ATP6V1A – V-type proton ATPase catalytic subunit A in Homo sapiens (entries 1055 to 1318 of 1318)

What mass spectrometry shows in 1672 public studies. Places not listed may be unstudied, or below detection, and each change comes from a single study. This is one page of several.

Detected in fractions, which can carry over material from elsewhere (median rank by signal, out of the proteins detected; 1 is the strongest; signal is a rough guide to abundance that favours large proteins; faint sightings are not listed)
* HCT116 cells, cytoplasm; no. 610 of 3000 (2 studies, 350 to 860)
* Jurkat cells, extracellular vesicles; no. 620 of 3100 (2 studies, 370 to 860)
* MDA-MB-231 cells, sheddome supernatant; no. 510 of 2100 (1 study)
* U937 cells, culture medium; no. 520 of 2100 (1 study)
* cancer-associated fibroblasts, culture medium; no. 730 of 4100 (1 study)
* HEK293F cells, microsomes; no. 700 of 3500 (1 study)
* KM12L4a cells, culture medium; no. 620 of 2700 (1 study)
* U2OS cells, mitochondrial membranes; no. 710 of 3600 (1 study)
* foreskin fibroblasts, cytoplasm; no. 910 of 5900 (1 study)
* HEK293T cells, mitochondria; no. 640 of 2900 (1 study)
* HEK293T cells, extracellular vesicles; no. 580 of 2300 (4 studies, 450 to 810)
* naive pluripotent stem cells, chromatin; no. 900 of 5600 (1 study)
* fibroblasts, organelles (Homo sapiens with Murine respirovirus); no. 980 of 6700 (1 study)
* HEK293T cells, REEP5-positive ER membrane vesicles; no. 730 of 3700 (1 study)
* BEAS-2B cells, cytoplasm; no. 750 of 3800 (1 study)
* primary NK cells, extracellular vesicles; no. 510 of 1700 (1 study)
* SK-BR-3 cells, membranes; no. 620 of 2500 (1 study)
* Caco-2 cells, culture medium; no. 570 of 2100 (2 studies)
* lung, soluble fraction; no. 600 of 2300 (1 study)
* colorectal cancer cell lines, culture medium; no. 810 of 4100 (1 study)
* virions (Zaire ebolavirus with Homo sapiens); no. 730 of 3300 (1 study)
* AC16 cells, extracellular vesicles; no. 570 of 2000 (1 study)
* RKO cells, culture medium; no. 600 of 2200 (1 study)
* lung cancer cell lines, culture medium; no. 820 of 4100 (1 study)
* fibroblasts, organelles; no. 1000 of 6700 (1 study)
* breast fibroblasts, extracellular vesicles; no. 550 of 1900 (1 study)
* MIA PaCa-2 cells, membranes; no. 620 of 2300 (1 study)
* amniotic fluid, extracellular vesicles; no. 830 of 4100 (2 studies, 760 to 900)
* MCF7 cells, extracellular vesicles; no. 670 of 2600 (1 study)
* pancreatic cancer cell lines, culture medium; no. 850 of 4100 (1 study)
* SW480 cells, culture medium; no. 800 of 3700 (2 studies, 510 to 1100)
* trophectoderm stem cells, extracellular vesicles; no. 630 of 2300 (1 study)
* kidney organoids, extracellular matrix; no. 790 of 3500 (1 study)
* HCT116 cells, nucleus; no. 900 of 4700 (1 study)
* glioblastoma cells, culture medium; no. 640 of 2300 (2 studies, 590 to 690)
* MDA-MB-231 cells, culture medium; no. 720 of 2800 (2 studies, 700 to 730)
* iPSC-derived astrocytes, culture medium; no. 760 of 3100 (1 study)
* COLO 205 cells, extracellular vesicles; no. 620 of 2100 (1 study)
* ascites, extracellular vesicles; no. 740 of 2900 (1 study)
* plasma cells, cell surface; no. 810 of 3500 (1 study)
* SHEP21N cells, membranes; no. 780 of 3200 (1 study)
* H1299 cells, nuclear inclusions; no. 800 of 3300 (1 study)
* HEK293 cells, polysome fractions 11-20; no. 660 of 2300 (1 study)
* C-33 A cells, cytoplasm; no. 680 of 2300 (1 study)
* HEK293 cells, mitochondria; no. 790 of 3100 (6 studies, 400 to 1800)
* glioblastoma cells, mitochondria-associated membranes; no. 1200 of 7500 (1 study)
* Expi293F cells, extracellular vesicles; no. 760 of 2900 (1 study)
* HCT116 cells, culture medium; no. 700 of 2400 (1 study)
* MDA-MB-231 cells, cytosol; no. 940 of 4200 (1 study)
* HEK293 cells, polysome fractions 9-10; no. 780 of 2900 (1 study)
* PANC-1 cells, extracellular vesicles; no. 740 of 2500 (1 study)
* AMO-1 cells, cell surface; no. 760 of 2600 (1 study)
* pancreatic cancer cell lines, cell surface; no. 890 of 3600 (1 study)
* RPE1 cells, chromatin; no. 1000 of 4600 (1 study)
* umbilical vein endothelial cells, mitochondria (Homo sapiens with Acinetobacter baumannii); no. 750 of 2600 (1 study)
* IMR-90 cells, insoluble fraction; no. 1300 of 7300 (1 study)
* kidney organoids, cellular fraction; no. 970 of 4100 (1 study)
* liver, microsomes; no. 960 of 3800 (1 study)
* N/TERT keratinocytes, cell surface; no. 830 of 2800 (1 study)
* ASC52telo cells, extracellular vesicles; no. 980 of 3700 (1 study)
* colorectal cancer organoids, culture medium; no. 990 of 3700 (1 study)
* BLaER1 cells, chromatin; no. 1100 of 4800 (1 study)
* 16HBE14o- cells, microvesicles; no. 1100 of 3800 (1 study)
* MDA-MB-231 cells, membranes; no. 1100 of 4300 (1 study)
* fibroblasts, nucleus (Homo sapiens with Murine respirovirus); no. 1700 of 6600 (1 study)
* fibroblasts, nucleus; no. 1800 of 6600 (1 study)

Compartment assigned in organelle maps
* cytosol, including cytoskeleton; HCC827 cells, MCF7 cells, NCI-H322 cells, U251 cells
* cytosol; U2OS cells, NCI-H2009 cells, A549 cells
* cytoplasm; MRC-5 cells, fibroblasts

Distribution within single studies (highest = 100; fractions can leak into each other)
* PC-3 cells 100, ABC-1 cells 25, RERF-LC-KJ cells 19
* hCMEC/D3 cells plasma membrane 100, hCMEC/D3 cells crude membranes 39, HBMEC/ciB cells plasma membrane 30, HBMEC/ciB cells crude membranes 22
* SK-BR-3 cells 100, BT-549 cells 68, MCF7 cells 66, HCC1937 cells 64, down to HCC1954 cells 57
* T47D cells 100, HCC1419 cells 89, BT-20 cells 89, SUM149PT cells 66, down to MDA-MB-157 cells 54
* cortical neurons 100, neural progenitor cells 34, induced pluripotent stem cells 31
* hepatic stellate cells 100, Kupffer cells 72, liver sinusoidal endothelial cells 43, hepatocytes 15
* foreskin fibroblasts 100, induced pluripotent stem cells 62, embryoid bodies 44
* A-498 cells 100, ACHN cells 60, ECRF24 cells 52, Caki-1 cells 50, down to Caki-2 cells 46
* PL-21 cells 100, Mono-Mac-6 cells 92, MM1 cells 89, EOL-1 cells 79, down to RS4;11 cells 35
* SK-MEL-3 cells 100, SK-MEL-1 cells 64, SH-4 cells 54, G-361 cells 53, down to RPMI-7951 cells 33
* TT cells 100, COR-L24 cells 90, KYSE-270 cells 30, SU.86.86 cells 27
* spinal cord 100, subplate 51, cerebellar white matter 49, cerebellar cortex 27, down to medial ganglionic eminence 13
* SK-BR-3 cells membranes 100, PNT2 cells membranes 26, Caco-2 cells membranes 18
* fractions of trophectoderm stem cells: extracellular vesicles 100, whole 90, nanovesicles 25
* Huh7 cells 100, PLC/PRF/5 cells 88, Hep3B cells 83, HuH-1 cells 78, down to SNU-182 cells 45
* SK-MEL-2 cells 100, LPS141 cells 73, K562 cells 64, SK-MEL-147 cells 57, down to MCF7 cells 34
* Panc 10.05 cells 100, AsPC-1 cells 71, SW1990 cells 56, HPAC cells 54, down to MIA PaCa-2 cells 41
* Huh7 cells 100, PLC/PRF/5 cells 89, Hep3B cells 83, HuH-1 cells 79, down to SNU-182 cells 46
* astrocytes 100, GIN28 cells 64, GIN8 cells 53, GIN31 cells 49
* CaOV3 cells 100, NIH:OVCAR-3 cells 77, JHOC-5 cells 71, KURAMOCHI cells 63, down to OVSAHO cells 40
* fractions of neural stem cells: cytosol 100, whole 87, nucleus 42

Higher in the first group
* human 1BR3-hTERT immortalized fibroblasts | 6 Gy irradiation (48 h) vs untreated, in PBRM1 knockout cells | 1.4× (n=2)
* human 22Rv1 prostate cancer cells vs human RWPE-1 benign prostate epithelial cells | 22Rv1 prostate cancer cells vs benign RWPE-1 cells, both in MEM | 2.5× (n=3)
* human A549 lung carcinoma cells (lysate) | actinomycin D + nutlin-3a vs untreated | 2.1× (n=3)
* high-abundance-protein-depleted serum from adult humans | COVID-19 patients vs healthy controls | 1.3× (n=7)
* engineered cardiac microtissues from human embryonic stem cell-derived cardiomyocytes and fibroblasts | hESC-macrophage engraftment vs no macrophages, day 3 | 1.8× (n=7)
* human cerebral organoids derived from stem cells | day 70 vs day 0 of differentiation | 1.4× (n=4)
* human cerebral organoids derived from stem cells | day 120 vs day 0 of differentiation | 1.4× (n=4)
* primary human coronary artery endothelial cells cultured for 7 days | 1% O2 vs 20% O2 for 7 days | 1.6× (n=5)
* cortical neurons differentiated from human induced pluripotent stem cells vs neural progenitor cells differentiated from human induced pluripotent stem cells | neurons vs neural progenitor cells | 2.9× (n=6)
* 10-week cortical organoids differentiated from human induced pluripotent stem cells vs human induced pluripotent stem cells (UCLiOO017-A-1 line) | cortical organoids (IDMA medium) vs undifferentiated iPSCs | 4.9× (n=3)
* 10-week cortical organoids differentiated from human induced pluripotent stem cells vs human induced pluripotent stem cells (UCLiOO017-A-1 line) | cortical organoids (BrainPhys medium) vs undifferentiated iPSCs | 5.2× (n=3)
* human neural stem cells differentiated in culture for 14 days vs human neural stem cells in culture | 14 days of differentiation (PBS) vs undifferentiated | 2.1× (n=3)
* human neocortex-derived neuroepithelial stem cell cultures | 60 days of differentiation vs undifferentiated stem cells | 1.5× (n=3)
* human neocortex-derived neuroepithelial stem cell cultures | 90 days of differentiation vs undifferentiated stem cells | 1.7× (n=3)
* embryoid bodies differentiated from human HS980 embryonic stem cells vs human HS980 embryonic stem cells | embryoid body differentiation vs undifferentiated stem cells | 1.3× (n=3)
* human EW-7 Ewing sarcoma cells with doxycycline-inducible EWSR1-FLI1 shRNA | doxycycline-induced EWSR1-FLI1 knockdown vs untreated | 1.6× (n=3)
* patient-derived GNS166 glioma stem cells | 5 µM DDI199 (48 h) vs untreated | 2.3× (n=3)
* patient-derived GNS166 glioma stem cells cultured as adherent neural stem cell cultures | 5 µM FRB44 vs untreated | 1.8× (n=4)
* patient-derived GNS166 glioma stem cells cultured as adherent neural stem cell cultures | 5 µM FRB56 vs untreated | 2× (n=4)
* human HCC827 lung adenocarcinoma cells | gefitinib-resistant HCC827/GR vs parental HCC827 | 2.2× (n=3)
* human HCT116 colorectal cancer cells | BRG1 knockout after 8 months vs early time point | 1.3× (n=2)
* urea-soluble insoluble fraction of human HEK293 cells transfected with huntingtin exon 1 constructs | Httex1 72Q-GFP vs GFP alone | 1.6× (n=3)
* human HEK293T cells | MG132 vs DMSO in cysteine-free medium | 2.1× (n=4)
* human HEK293T cells | MLN4924 vs DMSO in cysteine-free medium | 1.6× (n=4)
* CD34-positive hematopoietic stem cells from mobilized peripheral blood of healthy donors, expanded in vitro | 14 days on 3D PDMS scaffolds vs day 0 | 1.7× (n=4)
* human induced pluripotent stem cells undergoing hepatogenic differentiation | day 12 of HC3X differentiation vs day 0 undifferentiated | 2.3× (n=4)
* human induced pluripotent stem cells undergoing hepatogenic differentiation | day 20 of HC3X differentiation vs day 0 undifferentiated | 2.6× (n=4)
* human HL-60 cells | ATRA (10 µM, 72 h) vs no ATRA, wild type | 2.4× (n=2)
* human HL-60 clone 15 cells | sodium butyrate (0.5 mM, 5 days) vs undifferentiated | 1.6× (n=4)
* human HL-60 clone 15 cells | sodium butyrate plus IL-5 (5 days) vs undifferentiated | 1.6× (n=4)
* human hTERT RPE-1 retinal pigment epithelial cells | ionizing radiation-induced senescence vs proliferating cells | 1.9× (n=4)
* human Huh7 hepatoma cells | MERS-CoV infection (24 h) vs mock | 1.3× (n=3)
* human imBMEP-A immortalized bone marrow erythroid progenitor cells | day 7 vs day 0 of differentiation | 1.6× (n=8)
* proliferative early-passage human IMR90 lung fibroblasts | Inflachromene (5 days) vs untreated | 1.5× (n=3)
* human hiPSC-derived Ngn2-induced neurons vs human hiPSCs | Ngn2-induced neurons (18 days) vs hiPSCs | 5.3× (n=2)
* H9 human embryonic stem cells differentiating into induced neurons by NGN2 induction | day 8 vs day 0 of neuronal differentiation | 1.3× (n=2)
* H9 human embryonic stem cells differentiating into induced neurons by NGN2 induction | day 10 vs day 0 of neuronal differentiation | 1.5× (n=2)
* H9 human embryonic stem cells differentiating into induced neurons by NGN2 induction | day 12 vs day 0 of neuronal differentiation | 1.5× (n=2)
* human iPSC-derived NGN2-induced glial-free excitatory neurons (igNeurons) differentiated from iPSCs | 9 days of differentiation vs undifferentiated iPSCs | 4.5× (n=3)
* human iPSC-derived NGN2-induced glial-free excitatory neurons (igNeurons) differentiated from iPSCs | day 40 neurons vs undifferentiated iPSCs | 11× (n=3)
* human iPSC-derived cells carrying doxycycline-inducible NGN2, cultured feeder-free | day 7 of neuronal induction vs undifferentiated iPSCs | 2.9× (n=3)
* human iPSC-derived cells carrying doxycycline-inducible NGN2, cultured feeder-free | day 14 of neuronal induction vs undifferentiated iPSCs | 3× (n=3)
* infrarenal abdominal aorta tissue from human adults | aneurysm tissue without thrombus vs control aorta | 1.7× (n=5)
* human KOLF2.1J iPSCs differentiated into neurons in culture | day 7 of neuronal differentiation vs undifferentiated iPSCs | 2× (n=5)
* human KOLF2.1J iPSCs differentiated into neurons in culture | day 10 of neuronal differentiation vs undifferentiated iPSCs | 2.8× (n=5)
* human KOLF2.1J iPSCs differentiated into neurons in culture | day 14 of neuronal differentiation vs undifferentiated iPSCs | 3.7× (n=5)
* human KOLF2.1J iPSCs differentiated into neurons in culture | day 21 of neuronal differentiation vs undifferentiated iPSCs | 4.3× (n=5)
* human KOLF2.1J iPSCs differentiated into neurons in culture | day 28 of neuronal differentiation vs undifferentiated iPSCs | 4.9× (n=5)
* human Ff-I01 iPSCs differentiated into hepatocyte-like cells in 2D culture | day 17 of differentiation vs day 0 iPSCs | 1.7× (n=2)
* human jejunal enteroids derived from adult stem cells | apical-out suspension culture vs Matrigel culture, both in differentiation medium for 6 days | 1.6× (n=4)
* lysosomes isolated by Lyso-IP from human K562 CRISPRi cells (total lysosomal extract) | MYLIP knockdown vs non-targeting control | 2× (n=3)
* adjacent non-tumour kidney tissue from patients with chromophobe renal cell carcinoma | chromophobe renal cell carcinoma tumour vs adjacent healthy kidney tissue | 1.6× (n=10)
* RIPA-soluble protein fraction of human liver tissue | severe alcohol-related hepatitis vs alcohol-related cirrhosis | 1.5× (n=12)
* RIPA-insoluble protein fraction of human liver tissue | severe alcohol-related hepatitis vs healthy liver | 1.5× (n=11)
* human LNCaP prostate cancer cells vs human RWPE-1 benign prostate epithelial cells | LNCaP prostate cancer cells vs benign RWPE-1 cells, both in MEM | 2.1× (n=3)
* human LUHMES cells differentiated towards neurons in culture | day 15 of differentiation vs day 0, wild type | 3.7× (n=3)
* monocyte-derived myeloid cells from healthy human blood donors vs monocytes from healthy human blood donors | M1 macrophages vs monocytes | 2.5× (n=3)
* monocyte-derived myeloid cells from healthy human blood donors vs monocytes from healthy human blood donors | M2 macrophages vs monocytes | 1.9× (n=3)
* human MCF-7 breast cancer cells | FGF2 (24 h) vs control | 1.5× (n=3)
* human MCF-7 breast cancer cells | FGF4 (24 h) vs control | 1.6× (n=3)
* human MDA-MB-231 breast cancer cells | palbociclib (7 days) vs DMSO, in serum-containing medium | 1.5× (n=2)
* human MDA-MB-231 breast cancer cells | palbociclib (7 days) vs DMSO, serum-free medium for the last 24 h | 1.5× (n=3)
* serum-free culture medium of human MDA-MB-231 breast cancer cells | palbociclib (7 days) vs DMSO | 1.4× (n=3)
* human MDA-MB-231 triple-negative breast cancer cells | radioresistant vs parental (radiosensitive) | 1.7× (n=3)
* human MDA-MB-435 cells | CPYPP (10 µM, 24 h) vs untreated | 2× (n=2)
* albumin-depleted conditioned medium from human MHCC97L hepatocellular carcinoma cells | SORT1 overexpression vs empty vector | 2× (n=3)
* human iPSC-derived patterned motor neurons | differentiation time point 10 vs time point 1 | 2.6× (n=2)
* human PANC-1 pancreatic cancer cells | RMC-7977 (168 h) vs DMSO | 1.5× (n=3)
* human PaTu-8902 pancreatic cancer cells | 500 nM brequinar (7 days) vs DMSO | 1.3× (n=3)
* human PaTu-8902 pancreatic cancer cells | 5 uM brequinar (7 days) vs DMSO | 1.5× (n=3)
* human PC3 prostate cancer cells vs human RWPE-1 benign prostate epithelial cells | PC3 prostate cancer cells vs benign RWPE-1 cells, both in MEM | 1.5× (n=3)
* human ReNcell neural stem cells differentiated into neurons | day 18 vs day 0 of neuronal induction, 2D culture | 1.4× (n=2)
* human RPE1 cells arrested in G1 with palbociclib | palbociclib alone (enlarged) vs palbociclib plus Torin1 for 6 days | 1.4× (n=3)
* saliva of adults with stage III grade C periodontitis | 6 months after non-surgical periodontal treatment vs before treatment | 1.5× (n=10)
* human SH-SY5Y neuroblastoma cells | differentiation for 10 days vs undifferentiated, wild type | 1.6× (n=3)
* intact dorsal forebrain-enriched telencephalic organoids grown from human H9 embryonic stem cells | day 60 vs day 40 | 1.3× (n=3)
* culture supernatant of human THP-1 cells | TNF plus cycloheximide (24 h) vs before treatment | 1.5× (n=4)
* PMA-differentiated human THP-1 macrophages | LPS + IFNγ (48 h) vs PBS control | 1.7× (n=4)
* PMA-differentiated human THP-1 macrophages vs human THP-1 cells | PMA-differentiated M0 macrophages vs undifferentiated THP-1 monocytes | 2.6× (n=3)
* human naive pluripotent stem cells differentiated in 2D culture toward trophectoderm | 2% DMSO vs N2B27 medium without DMSO | 1.8×
* chromatin fraction of human U2OS cells | H2O2 (20 min) vs untreated | 2× (n=4)
* chromatin fraction of human U2OS cells | H2O2 (60 min) vs untreated | 1.9× (n=4)
* tissue-engineered human veins | reconditioning with whole blood vs decellularized | 3× (n=15)
* human WI-38 fibroblast cells | aging vs control | 1.6×

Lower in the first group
* primary human brain astrocytes cultured from healthy cortical tissue | SARS-CoV-2 infection vs mock | 1.3× (n=3)
* primary human brain astrocytes cultured from healthy cortical tissue | HIV-1 and SARS-CoV-2 co-infection vs mock | 1.3× (n=3)
* sorted CD14++CD16- classical blood monocytes of adults | ARDS vs healthy control | 2.2× (n=4)
* embryoid bodies differentiated from human hi12 iPSCs vs human hi12 induced pluripotent stem cells | embryoid bodies vs iPSCs | 1.4× (n=3)
* human Flp-In T-REx HEK293 cells inducibly expressing V5-FLAG-tagged GCase or empty vector | E326K GCase overexpression vs empty vector | 1.3× (n=2)
* mitochondria isolated from human HEK293T cells | CRISTA (SMIM26) knockout vs scramble control | 1.5× (n=4)
* lysosomes purified from human HEK293T cells | LYSET knockout vs wild type | 2.3× (n=3)
* human HEK293T cells | MARCHF6 knockout vs non-targeting control | 1.3× (n=3)
* hepatic progenitor cells (day 9 of differentiation) derived from human embryonic stem cells | HNF4A DNA-binding domain deletion vs wild type, at day 9 | 1.5× (n=4)
* immature hepatocytes (day 16 of differentiation) derived from human embryonic stem cells | HNF4A DNA-binding domain deletion vs wild type, at day 16 | 1.6× (n=4)
* human induced pluripotent stem cells 201B7 vs human dermal fibroblasts HDF1388 in culture | iPSC 201B7 vs parental dermal fibroblasts | 1.7× (n=3)
* human iPSC-derived cardiomyocytes | day 60 vs day 5 of maturation, wild type | 2× (n=3)
* human K029A melanoma cells | chronic BRAF-inhibitor resistant vs parental, both DMSO-treated | 2.3× (n=3)
* lysosomes isolated by Lyso-IP from human K562 CRISPRi cells (total lysosomal extract) | ATP6V1E1 knockdown vs non-targeting control | 5.2× (n=3)
* human MDA-MB-231 breast cancer cells | NEDD4 siRNA knockdown vs control siRNA | 1.8× (n=3)
* human SH-SY5Y neuroblastoma cells infected with Trypanosoma cruzi | ST8Sia2 siRNA silencing vs transfection reagent alone, both infected with T. cruzi | 1.5× (n=3)
* formalin-fixed paraffin-embedded soft tissue sarcoma tumours from patients | leiomyosarcoma vs undifferentiated pleomorphic sarcoma | 1.9× (n=10)
* formalin-fixed paraffin-embedded soft tissue sarcoma tumours from patients | synovial sarcoma vs undifferentiated pleomorphic sarcoma | 2× (n=8)
* human SW620 colorectal cancer cells | OGT knockdown vs scramble siRNA, both with oxaliplatin | 3.3× (n=3)
* urine of people in living kidney transplantation | recipients 4 weeks after transplantation vs donors before transplantation | 1.8× (n=23)

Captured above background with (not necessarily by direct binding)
* anti-HA Lyso-IP from human ARPE19 cells | TMEM192-HA Lyso-IP of wild type cells vs cells without HA tag | 15× (n=4)
* streptavidin pull-downs of biotinylated proteins from human cells expressing APEX constructs | APEX-KCNK3 pull-down vs YFP or empty-vector control | quantified only in APEX-KCNK3 (n=3)
* Sid-bait resin pull-downs from human cultured cells | Sid bait pull-down vs resin without bait, untreated cells | 16× (n=3)
* Sid-bait resin pull-downs from human cultured cells | Sid bait pull-down vs resin without bait, monensin-treated cells | 77× (n=3)
* anti-HA pull-downs from human glioblastoma cells | CD47 pull-down vs control vector | 6× (n=3)
* lysosome immunoprecipitates (LysoIP, HA-tagged) from patient-derived glioblastoma stem-like cells vs FLAG-tag control immunoprecipitates from patient-derived glioblastoma stem-like cells | HA lysosome IP vs FLAG control IP, both DMSO-treated | 10× (n=4)
* lysosome immunoprecipitates (LysoIP, HA-tagged) from patient-derived glioblastoma stem-like cells vs FLAG-tag control immunoprecipitates from patient-derived glioblastoma stem-like cells | HA lysosome IP vs FLAG control IP, both mepazine-treated | 11× (n=4)
* immunoprecipitates from DSP-crosslinked human HCT116 cells | anti-Protrudin immunoprecipitation vs no-antibody control | 2.5× (n=3)
* anti-FLAG pull-downs from human HEK293 cells | FLAG-ACAD11 pull-down vs empty vector control pull-down | 2.5× (n=5)
* GlcNAz click-chemistry pull-downs from human HEK293T cells | GlcNAz labeling vs no GlcNAz | 5.2× (n=3)
* lysosome immunoprecipitations from human 293T cells expressing tagged TMEM192 | TMEM192-3xHA vs TMEM192-2xFLAG IP, in parental cells | 120× (n=4)
* lysosome immunoprecipitations from human 293T cells expressing tagged TMEM192 | TMEM192-3xHA vs TMEM192-2xFLAG IP, in TECPR2 mutant cells | 79× (n=4)
* pull-downs of SFB-tagged proteins from human HEK293T cells | SFB-FAM134B pull-down vs SFB-empty pull-down, both with non-targeting siRNA | 2× (n=3)
* streptavidin pull-downs of APEX2-biotinylated proteins from human HEK293T cells | lysosomal APEX2 (LAMP1) vs cytosolic APEX2 (NES) | 3.3× (n=3)
* anti-EGFP pull-downs from human HEK293T cells | EGFP-SEPT6 with RID-CA pull-down vs empty vector control | quantified only in SEPT6 + RID-CA (n=3)
* anti-EGFP pull-downs from human HEK293T cells | EGFP-SEPT6 with RID-WT pull-down vs empty vector control | quantified only in SEPT6 + RID-WT (n=3)
* anti-EGFP pull-downs from human HEK293T cells | EGFP-SEPT6-4KR with RID-WT pull-down vs empty vector control | quantified only in SEPT6-4KR + RID-WT (n=3)
* anti-HA pull-downs from FBXO31-knockout human HEK293T cells expressing HA-FBXO31(ΔF-box, D334N) vs FBXO31-knockout human HEK293T cells without HA-tagged bait, anti-HA pull-downs | HA-FBXO31(ΔF-box, D334N) pull-down vs no-bait control, untreated cells | quantified only in D334N IP (n=3)
* streptavidin pull-downs of biotin-labelled proteins from MALT1-knockout Jurkat cells reconstituted with UltraID constructs | UltraID-MALT1 wild type vs UltraID-P2A-MALT1 control | 4.4× (n=3)
* streptavidin pull-downs with biotinylated monobodies from human K562 cell lysate | D-DAM21 pull-down vs L-DAM21 pull-down | quantified only in D-DAM21 (n=3)
* lung tumor tissue of non-small cell lung cancer patients | probe-labelled vs no-probe control, in tumor tissue | 2.1× (n=10)
* RIME pull-downs from human MCF-7 cells | TRIM24 pull-down vs IgG | 2.5× (n=4)
* anti-FLAG pull-downs from human MDA-MB-231 cells | Flag-UBL3 pull-down vs Flag empty vector | 5.7× (n=3)
* anti-FLAG pull-downs from human MDA-MB-231 cells | Flag-UBL3 pull-down vs Flag-UBL3 C113/114A mutant pull-down | 7.2× (n=3)
* anti-galectin-9 immunoprecipitates from human monocyte-derived dendritic cells vs anti-IgG isotype control immunoprecipitates from human monocyte-derived dendritic cells | galectin-9 IP vs isotype IgG IP | 6.4× (n=3)
* streptavidin pull-downs of biotinylated proteins from human MRC-5/hTERT lung fibroblasts expressing TurboID fusions | IFNAR2-TurboID vs Lyn11-GFP-TurboID, no IFN-α2 | 6.8× (n=3)
* primary high-grade serous ovarian cancer cells derived from patient ascites and cultured ex vivo | 3D spheres enriched for cancer stem cells vs adherent 2D culture | 2.1× (n=10)
* anti-FLAG pull-downs from human U87-MG glioblastoma cells stably expressing NCOA7-AS constructs | 3xFLAG-NCOA7-AS pull-down vs control pull-down | 29× (n=3)

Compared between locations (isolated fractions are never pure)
* Homo sapiens A549 cells | late vs early endosomes, infected without amphotericin B | 4.2× higher (n=3)
* Homo sapiens ascites | EV-rich SEC fraction vs bulk protein SEC fraction | 20× higher (n=12)
* extracellular vesicles isolated by density gradient from postmortem brain tissue of individuals with Alzheimer's disease | density fraction 7 (mitochondria-enriched EVs) vs fraction 4 (endo-lysosomal-enriched EVs) | 2.1× lower (n=8)
* extracellular vesicles isolated by density gradient from postmortem brain tissue of individuals with Alzheimer's disease | density fraction 8 vs fraction 1 | 1.6× lower (n=5)
* archival FFPE triple-negative breast cancer tissue, laser-microdissected cellular neighborhoods | immune-enriched vs tumor-enriched cellular neighborhood | 3.3× higher (n=4)
* Homo sapiens CD4+ T cells | nucleus vs cytosol, resting cells | 3.5× lower (n=3)
* Homo sapiens CD4+ T cells | membrane/organelle fraction vs cytosol, resting cells | 2.5× lower (n=3)
* Homo sapiens | artery vs adjacent parenchyma, non-demented control | 2× lower (n=4)
* cortical brain tissue of healthy adult humans | isolated cerebral vessels vs bulk cortical tissue | 7.5× lower (n=4)
* microdissected layers of human developing neocortex | cortical plate vs ventricular zone | 3.1× higher (n=4, technical repeats)
* conditioned medium of human DiFi colorectal cancer cells | supermeres vs extracellular vesicle pellet, 3D culture | 4.7× lower (n=3)
* laser-capture microdissected formalin-fixed lung tissue from humans | fibroblastic foci vs IPF alveoli | 2.1× lower (n=12)
* Homo sapiens | fibroblasts vs iPSCs | 1.6× higher (n=3)
* Homo sapiens | foreskin fibroblasts vs H9 embryonic stem cells | 1.4× higher (n=3)
* Homo sapiens | foreskin fibroblasts vs HS980 embryonic stem cells | 1.4× higher (n=3)
* Homo sapiens foreskin fibroblasts | nuclear vs cytoplasmic fraction, mock-infected | 5.3× higher (n=3)
* Homo sapiens plasma membrane | HBMEC/ciB vs hCMEC/D3 plasma membrane | 3.3× lower (n=3)
* Homo sapiens hCMEC/D3 cells | plasma membrane vs crude membrane in hCMEC/D3 cells | 2× higher (n=3)
* Homo sapiens | immortalized HCMEC/D3 cells vs primary HBMVEC | 1.6× lower (n=3)
* Homo sapiens HEK293F cells | nuclear fraction vs cytoplasmic fraction | 2.4× lower (n=4)
* Homo sapiens | hepatic stellate cells vs hepatocytes | 7.1× higher (n=3)
* Homo sapiens iPSC-derived cortical neurons | neurites vs somata, wild-type ZNF804A | 1.5× higher (n=5)
* Homo sapiens | KURAMOCHI vs OVSAHO cells | 1.5× higher (n=6)
* Homo sapiens | KURAMOCHI vs CAOV3 cells | 1.6× lower (n=6)
* Homo sapiens | liver sinusoidal endothelial cells vs hepatocytes | 2.9× higher (n=3)
* Homo sapiens | low-density vs normal-density neutrophils, both from G-CSF-treated donors | 2.2× lower (n=6)
* extracellular vesicles from human MDA-MB-231 breast cancer cells | MoVes vs small EVs | 1.6× lower (n=3)
* Homo sapiens | monocytes vs CD8+ T cells | 5.5× higher (n=4)
* human neural stem cells | nucleus vs whole cell input | 1.8× lower (n=4)
* human neural stem cells | nucleus vs cytosol | 2.2× lower (n=4)
* Homo sapiens | hSYN1::dTomato+ neurons vs SOX2::EGFP+ progenitors at day 40 | 1.6× higher (n=3)
* Homo sapiens | hSYN1::dTomato+ neurons vs SOX2::EGFP+ progenitors at day 60 | 1.7× higher (n=3)
* Homo sapiens | hSYN1::dTomato+ neurons vs SOX2::EGFP+ progenitors at day 90 | 1.4× higher (n=3)
* Homo sapiens | hSYN1::dTomato+ neurons vs SOX2::EGFP+ progenitors at day 120 | 1.3× higher (n=3)
* Homo sapiens | islets vs exocrine tissue, non-pregnant | 2.4× higher (n=6)
* Homo sapiens | stroma vs tumor epithelium | 1.7× higher (n=15)
* Homo sapiens prefrontal cortex | large EVs vs small EVs, both from non-demented controls | 2.8× lower (n=3, technical repeats)
* Homo sapiens | tumor cell compartment vs stroma compartment, primary tumor | 3.4× higher (n=12)
* formalin-fixed paraffin-embedded mid-gestation human fetal brain tissue (14-16 gestational weeks) | spinal cord vs cerebral cortex | 3.1× higher (n=6)
* human SW620 colorectal cancer cells | small extracellular vesicles vs cell lysate | 1.6× lower (n=3)
* Homo sapiens | visceral vs subcutaneous adipose tissue | 1.7× lower (n=32)
* laser-microdissected formalin-fixed post-mortem human brain tissue | white matter vs cortex in control brain | 1.7× lower (n=3)